## CELE_Y106G6H.1 Saposin B-type domain-containing protein in Caenorhabditis elegans

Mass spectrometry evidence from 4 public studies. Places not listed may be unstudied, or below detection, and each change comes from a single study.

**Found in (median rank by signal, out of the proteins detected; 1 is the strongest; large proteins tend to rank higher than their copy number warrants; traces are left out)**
whole body [#3500 of 5200 (2 studies, 3500 to 3600)]

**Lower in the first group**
whole adult Caenorhabditis elegans worms fed E. coli HT115; adult day 12 vs adult day 2, both control RNAi: 1.8× (n=5)
1-day-old adult Caenorhabditis elegans wild-type worms; cisplatin (300 ug/ml, 6 h) vs untreated: 1.3× (n=4)
1-day-old adult Caenorhabditis elegans sek-1 mutant worms; cisplatin (300 ug/ml, 6 h) vs untreated, in sek-1 mutants: 1.3× (n=4)